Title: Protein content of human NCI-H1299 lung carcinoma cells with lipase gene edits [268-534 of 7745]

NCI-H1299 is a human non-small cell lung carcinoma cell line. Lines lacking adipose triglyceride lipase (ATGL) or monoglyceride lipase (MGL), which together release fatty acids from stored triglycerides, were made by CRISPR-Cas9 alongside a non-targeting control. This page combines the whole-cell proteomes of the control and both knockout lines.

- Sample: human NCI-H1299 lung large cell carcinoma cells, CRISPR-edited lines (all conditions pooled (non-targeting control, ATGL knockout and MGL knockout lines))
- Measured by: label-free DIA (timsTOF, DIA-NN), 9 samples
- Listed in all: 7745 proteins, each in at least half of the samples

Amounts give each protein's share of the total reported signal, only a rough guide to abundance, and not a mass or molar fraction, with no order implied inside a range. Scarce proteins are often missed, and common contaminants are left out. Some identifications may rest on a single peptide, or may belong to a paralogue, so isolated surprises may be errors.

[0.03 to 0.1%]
- ACLY
- ACOT7
- ACTN1
- ACTR2
- AHNAK2
- AIFM1
- AIMP2
- AIP
- ALYREF
- ANP32A
- ANXA6
- APRT
- ARPC3
- ATIC
- ATP1B1
- ATP5F1C
- ATP5F1D
- ATP5ME
- ATP5PB
- ATP5PD
- ATP5PO
- BOLA2
- BSG
- BZW1
- C1QBP
- CACYBP
- CALM1/CALM2/CALM3
- CALR
- CAND1
- CAPZA1
- CAST
- CCN1
- CCT5
- CCT6B
- CDV3
- CLTA
- CMPK1
- CNBP
- COPA
- CORO1B
- COTL1
- COX5A
- COX5B
- COX7A2
- CSE1L
- CSTB
- CTPS1
- CUTA
- CYC1
- CYCS
- DBI
- DDX47
- DHFR
- DHX15
- DHX9
- DLST
- DR1
- DYNC1H1
- DYNLRB1
- EEF1B2
- EIF2S3
- EIF3B
- EIF3C
- EIF3E
- EIF3H
- EIF3K
- EIF4A3
- EIF4G1
- EIF5A
- EIF5B
- ELAVL1
- ERP29
- EWSR1
- FARSB
- FDPS
- FLNB
- FSCN1
- FUBP1
- G3BP1
- GANAB
- GET3
- GLO1
- GLOD4
- GNAI2
- GPI
- GRPEL1
- HARS1
- HINT1
- HMGA1
- HMGB1
- HNRNPA3
- HNRNPAB
- HNRNPDL
- HNRNPL
- HPRT1
- HSD17B10
- HSPH1
- IARS1
- ILF2
- IMMT
- IMPA1
- IQGAP1
- ITGB1
- KARS1
- KHDRBS1
- KHSRP
- KRT18
- LAP3
- LARS1
- LASP1
- LMNB1
- LRPPRC
- LSM3
- MACROH2A1
- MAPRE1
- MARS1
- MATR3
- MCM2
- MCM3
- MCM5
- MCM6
- MCM7
- MKI67
- MRTO4
- MTHFD1L
- MVP
- MYG1
- MYH9
- NACA
- NANS
- NARS1
- NCEH1
- NDUFA4
- NDUFV2
- NMT1
- NOP56
- NPEPPS
- NQO1
- NUDC
- NUDT21
- OTUB1
- P4HB
- PABPC4
- PAK2
- PARP1
- PCNA
- PDAP1
- PDIA6
- PFDN2
- PFDN5
- PGD
- PGLS
- PLEC
- PLIN3
- PLS3
- PPA1
- PPM1G
- PPP1CA
- PPP2CB
- PPP2R1A
- PRDX5
- PRKCSH
- PSAT1
- PSMA1
- PSMA5
- PSMA6
- PSMA7
- PSMB1
- PSMC1
- PSMC2
- PSMD11
- PSMD2
- PTBP1
- PYGB
- RAB11B
- RAB7A
- RAC1
- RALY
- RANBP1
- RAP1B
- RARS1
- RBBP7
- RBM3
- RBM39
- RBMX
- RCC1
- RECQL
- RHOA
- RNH1
- RPL21
- RPL28
- RPL29
- RPL32
- RPL34
- RPN1
- RPS10
- RPS11
- RPS15
- RPS17
- RPS20
- RPS23
- RSL1D1
- RUVBL2
- SAFB2
- SAR1A
- SARNP
- SBDS
- SDHB
- SEPTIN7
- SF1
- SF3B1
- SF3B2
- SF3B3
- SFPQ
- SLC25A13
- SLIRP
- SMS
- SND1
- SNRPD2
- SNRPD3
- SNRPE
- SNU13
- SOD1
- SQSTM1
- SRSF1
- SRSF2
- SRSF7
- SRSF9
- SSR1
- SSRP1
- ST13
- STRAP
- SUMO2
- TARS1
- TFRC
- TIMM50
- TLN1
- TMED10
- TMEM33
- TMPO
- TOMM40
- TOP1
- TRAP1
- TRIP13
- TRMT112
- TUBB2A
- TXN
- TXNDC17
- TXNDC5
- TXNL1
- U2AF1
- UBE2D3
- UBE2K
- UBE2N
- UBE2V1
- UBE2V2
- UFM1
- UQCR10
- UQCRB
- UQCRFS1
- USP14
- USP5
- VBP1
- VCL
- VDAC3
- VPS4B
- YWHAQ